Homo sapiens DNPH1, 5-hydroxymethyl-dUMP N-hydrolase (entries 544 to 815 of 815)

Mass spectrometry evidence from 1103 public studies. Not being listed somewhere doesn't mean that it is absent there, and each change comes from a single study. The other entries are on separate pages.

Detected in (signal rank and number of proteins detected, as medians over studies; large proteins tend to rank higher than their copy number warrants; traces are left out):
* A375 cells [rank 2900 of 6100 (10 studies, middle half 1900 to 3300)]
* valve interstitial cells [rank 3200 of 7600 (1 study)]
* internal thoracic artery endothelial cells [rank 2000 of 3000 (1 study)]
* teratoma [rank 2100 of 3400 (1 study)]
* H226 cells [rank 2100 of 3100 (1 study)]
* N/TERT keratinocytes [rank 2500 of 4700 (1 study)]
* WaGa cells (Homo sapiens with Merkel cell polyomavirus) [rank 2400 of 4200 (1 study)]
* AGS cells [rank 3000 of 6400 (2 studies, 2400 to 3500)]
* SU.86.86 cells [rank 3300 of 7900 (1 study)]
* hippocampal graft (Homo sapiens with Mus musculus) [rank 3300 of 7600 (1 study)]
* A1847 cells [rank 2500 of 4400 (1 study)]
* keratinocytes [rank 2400 of 4200 (5 studies, 930 to 3000)]
* pericytes [rank 3100 of 6500 (1 study)]
* NB4 cells [rank 2700 of 4900 (2 studies, 1600 to 3800)]
* BT-549 cells [rank 3200 of 7000 (3 studies, 1500 to 3900)]
* KG-1a cells [rank 3000 of 6000 (1 study)]
* iPSC-derived cardioids [rank 2600 of 4600 (1 study)]
* dermal microvascular endothelial cells [rank 3100 of 6700 (2 studies, 2900 to 3400)]
* 293T cells (Homo sapiens with Severe acute respiratory syndrome coronavirus 2) [rank 3400 of 7600 (1 study)]
* medulloblastoma tumor [rank 3500 of 8300 (1 study)]
* SNU-C5 cells (Homo sapiens with Escherichia coli) [rank 3700 of 9100 (1 study)]
* Caki-1 cells [rank 2300 of 3400 (1 study)]
* Ishikawa cells [rank 2900 of 5400 (2 studies, 2300 to 3500)]
* AC16 cells [rank 3200 of 6500 (2 studies, 3100 to 3200)]
* ML-2 cells [rank 3000 of 5800 (1 study)]
* DKFZ-BT66 cells [rank 3000 of 5700 (1 study)]
* JJN-3 cells [rank 3600 of 8400 (1 study)]
* endothelial cells [rank 2600 of 4300 (1 study)]
* cervical squamous cell carcinoma cells [rank 3200 of 6300 (1 study)]
* SiHa cells (Homo sapiens with Human papillomavirus type 16) [rank 2500 of 3900 (1 study)]
* naive pluripotent stem cells [rank 2600 of 4300 (1 study)]
* SCaBER cells [rank 3000 of 5400 (1 study)]
* gingival fibroblasts (Homo sapiens with Human alphaherpesvirus 1) [rank 2900 of 5200 (1 study)]
* blood neutrophils [rank 2700 of 4300 (5 studies, 1300 to 3000)]
* SNU-C5 cells [rank 3600 of 8000 (1 study)]
* prefrontal cortex [rank 2900 of 5100 (2 studies, 630 to 5200)]
* Ewing sarcoma cells [rank 3500 of 7300 (1 study)]
* placenta barrier model [rank 3500 of 7000 (1 study)]
* T2 cells [rank 2800 of 4700 (1 study)]
* pleura [rank 3100 of 5500 (1 study)]
* BEAS-2B cells [rank 3000 of 5100 (2 studies, 1600 to 4400)]
* retinal pigment epithelium [rank 3500 of 7100 (1 study)]
* synovial membrane [rank 3500 of 7000 (1 study)]
* SK-N-BE(2) cells (Homo sapiens with Human alphaherpesvirus 3) [rank 3100 of 5600 (1 study)]
* ovarian carcinoma [rank 2800 of 4400 (1 study)]
* GP2d cells [rank 3300 of 6200 (1 study)]
* KBM-7 cells [rank 3700 of 7500 (1 study)]
* TEX cells [rank 3500 of 6800 (1 study)]
* kidney tubular epithelial cells [rank 4100 of 9200 (1 study)]
* iPSC-derived cardiomyocytes [rank 3300 of 6100 (4 studies, 1600 to 3800)]
* osteoblasts [rank 3600 of 7100 (1 study)]
* craniopharyngioma [rank 3100 of 5300 (1 study)]
* cardiac fibroblasts [rank 2700 of 3900 (1 study)]
* RKO cells [rank 3300 of 5900 (7 studies, 1300 to 3600)]
* ChiPS4 cells [rank 2700 of 3900 (1 study)]
* cultured breast cell line [rank 3600 of 6900 (1 study)]
* A549 cells (Homo sapiens with Influenza A virus) [rank 3600 of 7100 (4 studies, 1600 to 6200)]
* stem cell-derived cerebral organoids [rank 3300 of 5600 (1 study)]
* A549-hACE2 cells [rank 3600 of 6700 (1 study)]
* MOLT-4 cells [rank 3300 of 5600 (2 studies, 2900 to 3800)]
* A549-hACE2 cells (Homo sapiens with Severe acute respiratory syndrome coronavirus 2) [rank 3700 of 6700 (1 study)]
* A375R cells [rank 3400 of 5600 (1 study)]
* ARPE-19 cells [rank 3700 of 6600 (2 studies, 1600 to 5700)]
* glioma stem cells [rank 4200 of 8500 (2 studies, 3900 to 4500)]
* NCI-H929 cells [rank 4200 of 8500 (1 study)]
* A673 cells [rank 3500 of 5900 (2 studies, 3400 to 3600)]
* cholangiocytes [rank 4000 of 7500 (1 study)]
* Huh7 cells (Homo sapiens with Severe acute respiratory syndrome coronavirus 2) [rank 3600 of 5900 (2 studies, 2900 to 4300)]
* SD-1 cells [rank 3500 of 5700 (1 study)]
* urothelial cells (Homo sapiens with BK polyomavirus) [rank 4100 of 7500 (1 study)]
* induced neurons [rank 4300 of 8100 (2 studies, 2900 to 5600)]
* embryoid bodies [rank 3300 of 4700 (1 study)]
* urothelial cells [rank 4100 of 7500 (1 study)]
* WM239A cells [rank 4000 of 7200 (1 study)]
* NALM-6 cells [rank 4300 of 8100 (1 study)]
* SEM cells [rank 4400 of 8100 (1 study)]
* iPSC-derived neuronal cells [rank 4300 of 7600 (1 study)]
* MCF7 and T47D cells [rank 4200 of 7400 (1 study)]
* fibroblasts [rank 3700 of 5700 (4 studies, 2100 to 5000)]
* HUVEC-CS cells [rank 3800 of 5900 (1 study)]
* giant cell tumor of bone cells [rank 4200 of 7000 (1 study)]
* mammary xenograft tumor (Homo sapiens with Mus musculus) [rank 4500 of 8100 (1 study)]
* Panc 10.05 cells [rank 3700 of 5500 (1 study)]
* K029A cells [rank 4100 of 6600 (1 study)]
* Hep3B2.1-7 cells [rank 4200 of 6600 (1 study)]
* embryonic stem cells [rank 4900 of 9000 (3 studies, 2300 to 6000)]
* SET-2 cells [rank 4000 of 5900 (1 study)]
* KYSE-270 cells [rank 4800 of 8300 (1 study)]
* OV81.2 cells [rank 4400 of 7200 (1 study)]
* THP-1 macrophages (Homo sapiens with Vaccinia virus) [rank 4400 of 7200 (1 study)]
* NCI-H1568 cells [rank 4500 of 7200 (1 study)]
* renal proximal tubular epithelial cells [rank 4700 of 7500 (1 study)]
* renal proximal tubular epithelial cells (Homo sapiens with BK polyomavirus) [rank 4700 of 7500 (1 study)]
* 1321N1 cells [rank 5800 of 11000 (1 study)]
* U-87 MG cells [rank 5000 of 7900 (2 studies, 4900 to 5000)]
* mesangial cells [rank 4700 of 6800 (1 study)]
* HFFF2 cells [rank 4600 of 6700 (1 study)]
* fibroblasts (Homo sapiens with Human betaherpesvirus 5) [rank 4700 of 6900 (1 study)]
* 1BR3-hTERT cells [rank 4900 of 7400 (1 study)]
* RC-K8 cells [rank 5100 of 7800 (1 study)]
* foreskin fibroblasts [rank 5500 of 9000 (1 study)]
* fibroblasts (Homo sapiens with Murine respirovirus) [rank 5100 of 7300 (1 study)]
* OCI-Ly1 cells [rank 5300 of 7900 (1 study)]
* iPSC-derived neural cells [rank 5600 of 8300 (1 study)]
* D283 Med cells [rank 6400 of 9600 (1 study)]

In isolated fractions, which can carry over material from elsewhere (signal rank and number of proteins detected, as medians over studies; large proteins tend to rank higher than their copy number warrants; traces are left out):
* HEK293F cells, cytoplasm [rank 370 of 5700 (1 study)]
* LS1034 cells, culture medium [rank 520 of 5700 (1 study)]
* bone marrow mesenchymal stromal cells, culture medium [rank 350 of 1900 (1 study)]
* HEK293 cells, cytosol [rank 500 of 3500 (1 study)]
* seminal plasma, extracellular vesicles [rank 430 of 2200 (1 study)]
* blood, depleted of abundant proteins [rank 300 of 1100 (1 study)]
* THP-1 cells, culture medium [rank 440 of 2000 (1 study)]
* U937 cells, culture medium [rank 510 of 2100 (1 study)]
* amniotic fluid, extracellular vesicles [rank 660 of 3400 (1 study)]
* Caco-2 cells, culture medium [rank 530 of 2000 (1 study)]
* stem cells from human exfoliated deciduous teeth, culture medium [rank 570 of 2100 (1 study)]
* MDA-MB-231 cells, cytosol [rank 810 of 4200 (1 study)]
* COLO 205 cells, culture medium [rank 590 of 2200 (1 study)]
* glioblastoma cells, culture medium [rank 610 of 2300 (1 study)]
* HCT116 cells, cytoplasm [rank 730 of 3200 (1 study)]
* HCT116 cells, culture medium [rank 630 of 2400 (1 study)]
* HD-MB03 cells, nucleus [rank 620 of 2200 (1 study)]
* HEK293 cells, soluble fraction [rank 920 of 4300 (1 study)]
* IMR-90 cells, soluble fraction [rank 1200 of 7100 (1 study)]
* HEK293F cells, cytosol [rank 790 of 2900 (1 study)]
* SW480 cells, culture medium [rank 1100 of 5100 (1 study)]
* iPSC-derived astrocytes, culture medium [rank 920 of 3100 (1 study)]
* retina, lysis buffer extract [rank 1300 of 4400 (1 study)]
* NGP cells, plasma membrane [rank 1400 of 5500 (1 study)]
* foreskin fibroblasts, cytoplasm [rank 1700 of 5900 (1 study)]

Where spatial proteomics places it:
* cytosol [U2OS cells, Flp-In 293 cells, HEK293 cells, iPSC-CMs, A549 cells]

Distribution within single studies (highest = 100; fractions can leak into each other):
* haematopoietic and lymphoid cancer cell lines 100, autonomic ganglia cancer cell lines 67, prostate cancer cell lines 66, stomach cancer cell lines 61, down to central nervous system cancer cell lines 22
* T47D cells 100, MCF7 cells 78, MDA-MB-157 cells 75, SUM149PT cells 56, down to HCC38 cells 39
* ME-1 cells 100, OCI-AML2 cells 89, MM1 cells 78, OCI-AML3 cells 66, down to HL-60 cells 8
* SH-4 cells 100, A375 cells 86, G-361 cells 53, RPMI-7951 cells 31, down to SK-MEL-1 cells 14
* ALL-PO cells 100, TALL-104 cells 98, CCRF-SB cells 83, REH cells 82, down to MHH-CALL-3 cells 8
* TT cells 100, COR-L24 cells 67, SU.86.86 cells 43, KYSE-270 cells 14
* HEK293T cells 100, CAL-33 cells 48, Jurkat cells 44, SK-N-AS cells 38
* adipocytes 100, white adipose tissue 43, stromal vascular fraction 21
* HuH-1 cells 100, PLC/PRF/5 cells 91, Hep3B cells 48, HuH-6 cells 44, down to SNU-387 cells 21
* A431 cells 100, K562 cells 93, MCF7 cells 90, NCI-H2030 cells 89, down to LPS141 cells 32
* SW1990 cells 100, PANC-1 cells 67, AsPC-1 cells 66, MIA PaCa-2 cells 48, down to HPAC cells 6
* MCF7 cells 100, LNCaP cells 93, Jurkat cells 58, A549 cells 34, down to GAMG cells 3
* HuH-1 cells 100, PLC/PRF/5 cells 90, Hep3B cells 48, Huh-6 cells 44, down to PH5CM-LTb1 cells 5
* OVSAHO cells 100, CaOV3 cells 64, A2780 cells 39, KURAMOCHI cells 34, down to JHOC-5 cells 20
* fractions of neural stem cells: cytosol 100, whole 74, nucleus 16
* K562 cells 100, NOMO-1 cells 49, MOLM-16 cells 25

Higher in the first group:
* 22Rv1 prostate cancer cells vs benign RWPE-1 cells, both in MEM, in human 22Rv1 prostate cancer cells vs human RWPE-1 benign prostate epithelial cells: 1.8-fold (n=3)
* gemcitabine (20 nM, 24 h) vs untreated, in human A375 melanoma cells: 2-fold (n=3)
* vemurafenib (24 h) vs untreated, in human A375 melanoma cells: 1.9-fold (n=3)
* RTCB knockout vs non-targeting control, both pre-treated with interferon alpha, in human A549 lung adenocarcinoma cells pre-treated with interferon alpha: quantified only in RTCB KO (n=4)
* SARS-CoV-2 infection (24 h) vs mock, in human Calu-3 cells: 1.3-fold (n=3)
* hESC-macrophage engraftment vs no macrophages, day 3, in engineered cardiac microtissues from human embryonic stem cell-derived cardiomyocytes and fibroblasts: 2.2-fold (n=7)
* day 43 vs day 0 of differentiation, in human cerebral organoids derived from stem cells: 1.4-fold (n=4)
* day 70 vs day 0 of differentiation, in human cerebral organoids derived from stem cells: 1.4-fold (n=4)
* day 120 vs day 0 of differentiation, in human cerebral organoids derived from stem cells: 1.5-fold (n=4)
* cortical organoids (IDMA medium) vs undifferentiated iPSCs, in 10-week cortical organoids differentiated from human induced pluripotent stem cells vs human induced pluripotent stem cells (UCLiOO017-A-1 line): 3.9-fold (n=3)
* cortical organoids (BrainPhys medium) vs undifferentiated iPSCs, in 10-week cortical organoids differentiated from human induced pluripotent stem cells vs human induced pluripotent stem cells (UCLiOO017-A-1 line): 1.7-fold (n=3)
* Torin vs DMSO, in cultured human cells (FamC set): 1.5-fold (n=4)
* rosiglitazone vs solvent control, in adipocytes differentiated in culture from stromal vascular fraction cells of human subcutaneous adipose tissue: 1.6-fold (n=7)
* Barrett's esophagus vs normal esophagus, in esophageal biopsies from humans: 2-fold (n=5)
* heat shock vs control, in crude chromatin fraction of human HEK293 cells: 13-fold (n=3)
* heat shock followed by recovery vs control, in crude chromatin fraction of human HEK293 cells: 11-fold (n=3)
* day 12 of hepatogenic differentiation vs day 0 undifferentiated, in human induced pluripotent stem cells undergoing hepatogenic differentiation: 2.1-fold (n=4)
* day 12 of HC3X differentiation vs day 0 undifferentiated, in human induced pluripotent stem cells undergoing hepatogenic differentiation: 3.9-fold (n=4)
* day 20 of HC3X differentiation vs day 0 undifferentiated, in human induced pluripotent stem cells undergoing hepatogenic differentiation: 3.3-fold (n=4)
* ionizing radiation-induced senescence vs proliferating cells, in human hTERT RPE-1 retinal pigment epithelial cells: 1.9-fold (n=4)
* serum starvation (0.01% FBS, 1 day) vs complete medium, in proliferative early-passage human IMR90 lung fibroblasts: 1.7-fold (n=3)
* induced hepatocytes vs iPSCs, both control, in induced hepatocytes differentiated from human iPSCs in culture vs human induced pluripotent stem cells: 2.2-fold (n=5)
* day 14 of neuronal induction vs undifferentiated iPSCs, in human iPSC-derived cells carrying doxycycline-inducible NGN2, cultured feeder-free: 1.5-fold (n=3)
* ATP6V1E1 knockdown vs non-targeting control, in lysosomes isolated by Lyso-IP from human K562 CRISPRi cells (total lysosomal extract): 1.6-fold (n=3)
* differentiation day 3 (72 h) vs proliferating myoblasts (day -1), in immortalized human KM155C25 skeletal muscle satellite cells: 1.3-fold (n=3)
* hepatocellular carcinoma vs intrahepatic cholangiocarcinoma on normal liver, in fresh-frozen tumour tissue from patients with liver or bile duct cancers: 2.1-fold (n=6)
* bicalutamide-resistant vs parental, in human LNCaP prostate cancer cells grown as 3D organoids in matrix: 2.2-fold (n=4)
* apalutamide-resistant vs parental, in human LNCaP prostate cancer cells grown as 3D organoids in matrix: 2.6-fold (n=4)
* formalin-fixed paraffin-embedded vs fresh frozen preservation, in WHO grade I meningioma tumour tissue from patients: 2.8-fold (n=8)
* 100 nM crenolanib vs DMSO control, in extracellular vesicles secreted by human MOLM-14 acute myeloid leukemia cells: 1.3-fold (n=3)
* 10 nM crenolanib plus 50 nM HPI-1 vs DMSO control, in extracellular vesicles secreted by human MOLM-14 acute myeloid leukemia cells: 1.5-fold (n=3)
* ONECUT2 induction with doxycycline vs uninduced, in human NCI-H510 small cell lung cancer cells with doxycycline-inducible ONECUT2: 1.6-fold (n=4)
* RMC-7977 (168 h) vs DMSO, in human PANC-1 pancreatic cancer cells: 1.7-fold (n=3)
* day 59 duct-like organoids vs day 13 pancreatic progenitors, in pancreatic cells differentiated in vitro from human embryonic stem cell line HUES8: 2.6-fold (n=3)
* castration-resistant LNCaP-AI vs hormone-naive LNCaP tumours, in orthotopic tumours from human LNCaP prostate cancer cells grown in the prostate of male nude mice: 3.2-fold (n=3)
* erythrocytes vs circulating reticulocytes, in human erythrocytes isolated from peripheral blood vs human circulating reticulocytes isolated from peripheral blood: 2.3-fold (n=4)
* day 8 vs day 0 of neuronal induction, 2D culture, in human ReNcell neural stem cells differentiated into neurons: 1.5-fold (n=2)
* day 18 vs day 0 of neuronal induction, 2D culture, in human ReNcell neural stem cells differentiated into neurons: 1.6-fold (n=2)
* enlarged cells vs contact-inhibited cells, both in palbociclib for 6 days, in human RPE1 cells arrested in G1 with palbociclib: 1.5-fold (n=3)
* synovial sarcoma vs undifferentiated pleomorphic sarcoma, in formalin-fixed paraffin-embedded soft tissue sarcoma tumours from patients: 1.7-fold (n=8)
* early-onset Alzheimer's disease vs age-matched cognitively unimpaired younger controls, in post-mortem middle temporal lobe grey matter from human donors: 2.8-fold (n=11)
* late-onset Alzheimer's disease vs age-matched cognitively unimpaired older controls, in post-mortem middle temporal lobe grey matter from human donors: 1.5-fold (n=31)
* reconditioning with whole blood vs decellularized, in tissue-engineered human veins: 2.1-fold (n=15)

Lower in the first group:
* DZNep vs vehicle, SARS-CoV-2 infected, in human A549-ACE2 cells: 1.8-fold (n=4)
* term vs second trimester gestation, in extracellular vesicles isolated from human amniotic fluid: 2.8-fold (n=6)
* adipogenic differentiation (14 days) vs undifferentiated, in human bone marrow-derived mesenchymal stromal cells expanded in culture: 7.3-fold (n=5)
* INCB054329 vs vehicle in DSP-corrected organoids, in human pluripotent stem cell-derived cardiac organoids (DM-matured) with corrected DSP gene: 1.5-fold (n=4)
* neoplastic parenchyma vs histologically healthy acinar parenchyma, in microdissected parenchymal regions of pancreas from pancreatic ductal adenocarcinoma patients: 2.7-fold (n=9)
* 5 µM FRB44 vs untreated, in patient-derived GNS166 glioma stem cells cultured as adherent neural stem cell cultures: 1.5-fold (n=4)
* ADAM12S overexpression vs ZsGreen control, in human H1688 small cell lung cancer cells stably expressing ZsGreen: 1.9-fold (n=3)
* hypoxia (1% O2, 1 week) vs normoxia (21% O2), in human HEK293 wild-type cells: 1.8-fold (n=3)
* chronic heat stress 39 °C for 1 day vs 37 °C, wild type, in human HEK293T cells: 1.8-fold (n=3)
* chronic heat stress 39 °C for 4 days vs 37 °C, wild type, in human HEK293T cells: 1.5-fold (n=3)
* MG132 vs DMSO in complete medium, in human HEK293T cells: 1.9-fold (n=4)
* 14 days on 2D polystyrene vs day 0, in CD34-positive hematopoietic stem cells from mobilized peripheral blood of healthy donors, expanded in vitro: 1.7-fold (n=4)
* 14 days on 3D PDMS scaffolds vs day 0, in CD34-positive hematopoietic stem cells from mobilized peripheral blood of healthy donors, expanded in vitro: 1.8-fold (n=4)
* day 11 vs day 7 of culture, in human hematopoietic stem cells cultured ex vivo: 3.5-fold (n=4)
* HCMV infection (72 h) vs mock, in wild-type cells, in human HFF-1 foreskin fibroblasts: 1.9-fold (n=4)
* iPSC 201B7 vs parental dermal fibroblasts, in human induced pluripotent stem cells 201B7 vs human dermal fibroblasts HDF1388 in culture: 1.5-fold (n=3)
* JC polyomavirus infection (day 21) vs mock infection, in small extracellular vesicles from the supernatant of human iPSC-derived astrocytes: 2-fold (n=4)
* JC polyomavirus infection (day 28) vs mock infection, in small extracellular vesicles from the supernatant of human iPSC-derived astrocytes: 1.6-fold (n=4)
* day 7 of neuronal differentiation vs undifferentiated iPSCs, in human KOLF2.1J iPSCs differentiated into neurons in culture: 2.8-fold (n=5)
* day 4 of differentiation vs day 0 iPSCs, in human Ff-I01 iPSCs differentiated into hepatocyte-like cells in 2D culture: 2.3-fold (n=2)
* day 7 of differentiation vs day 0 iPSCs, in human Ff-I01 iPSCs differentiated into hepatocyte-like cells in 2D culture: 4-fold (n=3)
* day 9 of differentiation vs day 0 iPSCs, in human Ff-I01 iPSCs differentiated into hepatocyte-like cells in 2D culture: 3.5-fold (n=3)
* day 11 of differentiation vs day 0 iPSCs, in human Ff-I01 iPSCs differentiated into hepatocyte-like cells in 2D culture: 2.5-fold (n=3); this study has 2 more such comparisons
* chronic BRAF-inhibitor resistant vs parental, both DMSO-treated, in human K029A melanoma cells: 1.6-fold (n=3)
* chromophobe renal cell carcinoma tumour vs adjacent healthy kidney tissue, in adjacent non-tumour kidney tissue from patients with chromophobe renal cell carcinoma: 3.5-fold (n=10)
* severe alcohol-related hepatitis vs healthy liver, in RIPA-soluble protein fraction of human liver tissue: 1.9-fold (n=11)
* NASH vs healthy liver, in liver biopsies from adults: 2.4-fold (n=4)
* day 15 of differentiation vs day 0, wild type, in human LUHMES cells differentiated towards neurons in culture: 1.8-fold (n=3)
* stimulation (anti-CD3/CD28, IL-12, IL-18, 18 h) vs IL-2 only, in IL-2 expanded human MAIT cells isolated from blood and cultured: 1.6-fold (n=4)
* long-term estrogen deprivation vs parental regular medium, in human MCF7 breast cancer cells: 1.6-fold (n=3)
* CAF-induced MDSC vs immature dendritic cells, in monocyte-derived myeloid cells from healthy human blood donors: 1.7-fold (n=3)
* PRLX-93936 (500 nM, 10 h) vs DMSO, in human PANC-1 pancreatic cancer cells: 1.8-fold (n=3)
* pancreatoblastoma vs normal, in formalin-fixed paraffin-embedded pancreas tissue from people: 1.5-fold (n=9)
* pancreatic ductal adenocarcinoma vs normal, in formalin-fixed paraffin-embedded pancreas tissue from people: 3-fold (n=9)
* 48 h after enzymatic dissociation vs undissociated monolayer, in human induced pluripotent stem cell-derived retinal pigment epithelium monolayers: 1.4-fold (n=3)
* differentiated vs undifferentiated, wild type, in human SH-SY5Y neuroblastoma cells: 1.7-fold (n=3)
* retinoic acid in 10% FBS for 6 days vs undifferentiated, in human SH-SY5Y neuroblastoma cells: 1.6-fold (n=3)
* retinoic acid in 3% FBS for 6 days vs undifferentiated, in human SH-SY5Y neuroblastoma cells: 1.5-fold (n=3)
* VZV infection (30 h) vs uninfected, in human SK-N-BE2 neuroblastoma cells: 1.6-fold (n=4)
* 500 nM decitabine vs untreated, in human SKOV3-IP1 ovarian cancer cells: 1.7-fold (n=3)
* FB23-2 (8 µM, 24 h) vs DMSO, in patient-derived SU-DIPGXIII diffuse midline glioma cells: quantified only in DMSO control (n=3)
* Pladienolide B (1.5 nM, 48 h) vs untreated, in human SW620 colorectal adenocarcinoma cells: 1.4-fold (n=3)
* CKD stage 5 vs healthy controls, in urine of adult people: 3.4-fold (n=6)
* CKD stage 5 vs CKD stage 1, in urine of adult people: 2.9-fold (n=9)

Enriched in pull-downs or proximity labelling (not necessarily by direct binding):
* K57A-Rlig1 pull-down vs bead control, menadione-treated cells, in pull-downs with recombinant K57A-Rlig1 from lysates of human HEK293 Rlig1-knockout cells vs pull-downs with beads alone from lysates of human HEK293 Rlig1-knockout cells: 4.3-fold (n=3)

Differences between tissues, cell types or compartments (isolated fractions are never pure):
* primary adipocytes vs stromal vascular fraction, in Homo sapiens: 4.5-fold higher (n=7)
* density fraction 4 (endo-lysosomal-enriched EVs) vs fraction 1 (plasma membrane-enriched EVs), in extracellular vesicles isolated by density gradient from postmortem brain tissue of individuals with Alzheimer's disease: 2.2-fold lower (n=8)
* density fraction 7 (mitochondria-enriched EVs) vs fraction 4 (endo-lysosomal-enriched EVs), in extracellular vesicles isolated by density gradient from postmortem brain tissue of individuals with Alzheimer's disease: 1.8-fold lower (n=8)
* density fraction 8 vs fraction 1, in extracellular vesicles isolated by density gradient from postmortem brain tissue of individuals with Alzheimer's disease: 5-fold lower (n=5)
* nucleus vs cytosol, resting cells, in Homo sapiens CD4+ T cells: 4.5-fold lower (n=3)
* membrane/organelle fraction vs cytosol, resting cells, in Homo sapiens CD4+ T cells: 3.5-fold lower (n=3)
* isolated cerebral vessels vs bulk cortical tissue, in cortical brain tissue of healthy adult humans: 2.3-fold lower (n=4)
* nucleus vs cytoplasm in mock-infected cells, in Homo sapiens cultured cells: quantified only in mock cytoplasm (n=4)
* hepatic stellate cells vs hepatocytes, in Homo sapiens: 6.5-fold lower (n=3)
* HepG2 cells vs PH5CH hepatocytes, in Homo sapiens: 2-fold higher (n=3)
* Huh-7 Lunet hepatoma cells vs HEK293 cells, in Homo sapiens: 2.4-fold lower (n=4)
* hiPS cells vs HEK293 cells, both carrying inducible KRAB-dCas9, in Homo sapiens: 7.6-fold lower (n=3)
* KURAMOCHI vs OVSAHO cells, in Homo sapiens: 2.8-fold lower (n=6)
* KURAMOCHI vs NIHOVCAR3 cells, in Homo sapiens: 1.5-fold higher (n=6)
* KURAMOCHI vs CAOV3 cells, in Homo sapiens: 1.8-fold lower (n=6)
* CD44-negative GLAST-negative oligodendrocyte-like cells vs CD44-positive GLAST-positive astrocyte-like cells, in sorted cells of the IDH1-mutant astrocytoma-derived line LGG275 after growth factor withdrawal: 2-fold lower (n=3)
* liver sinusoidal endothelial cells vs hepatocytes, in Homo sapiens: 6.8-fold lower (n=3)
* nucleus vs whole cell input, in human neural stem cells: 4.1-fold lower (n=4)
* nucleus vs cytosol, in human neural stem cells: 5.4-fold lower (n=4)
* hSYN1::dTomato+ neurons vs SOX2::EGFP+ progenitors at day 40, in Homo sapiens: 1.5-fold lower (n=3)
* islets vs exocrine tissue, non-pregnant, in Homo sapiens: 2.6-fold lower (n=6)
* RKO cells vs iPSCs, in Homo sapiens: 1.4-fold higher (n=3)
* type II vs type I fibers, before training, in Homo sapiens skeletal muscle: 1.7-fold higher (n=12)
* fast-twitch vs slow-twitch fibers, before training, in Homo sapiens skeletal muscle fibers: 1.5-fold higher (n=5)
* type 2 vs type 1 fibres, before training, in Homo sapiens: 1.7-fold higher (n=4)
* whole adipose tissue vs stromal vascular fraction, in Homo sapiens: 2.1-fold higher (n=7)

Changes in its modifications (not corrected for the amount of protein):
* K113 acetylation (O43598): HDAC3 knockout with catalytically inactive HDAC3 vs wild type, in human HAP1 cells: 1.8-fold lower (n=3)
* S12 phosphorylation (O43598): lapatinib (24 h) vs DMSO, in human OE19 oesophageal adenocarcinoma cells: 3-fold lower (n=3)
* S12 phosphorylation (O43598): 8 days vs 0 min of differentiation, in human pluripotent stem cells differentiating into cerebral organoids: 1.6-fold higher (n=4)
* S123 phosphorylation (O43598): long-term estrogen-deprived (LTED) vs parental, both serum-starved and unstimulated, in human MCF7 breast cancer cells: 37-fold lower (n=3)
* S169 phosphorylation (O43598): PIM3 overexpression vs control, in human liver cancer cells: 1.6-fold lower (n=3)
* S169 phosphorylation (O43598): SCF (8 min) vs untreated, in human skin-derived mast cells cultured from skin: 1.9-fold higher (n=3)
* S169 phosphorylation (O43598): SCF (30 min) vs untreated, in human skin-derived mast cells cultured from skin: 3-fold higher (n=3)
* S169 phosphorylation (O43598): SCF (8 min) vs untreated, in human skin-derived mast cells cultured from foreskin tissue: 1.9-fold higher (n=3)
* S169 phosphorylation (O43598): SCF (30 min) vs untreated, in human skin-derived mast cells cultured from foreskin tissue: 3-fold higher (n=3)
* S28 phosphorylation (O43598): 10% serum (10 min) vs untreated, in human cardiac myocytes (HCM) in culture: 2.1-fold lower (n=4)
* S28 phosphorylation (O43598): 10% serum (10 min) vs untreated, in human DLD-1 cells: 1.6-fold lower (n=4)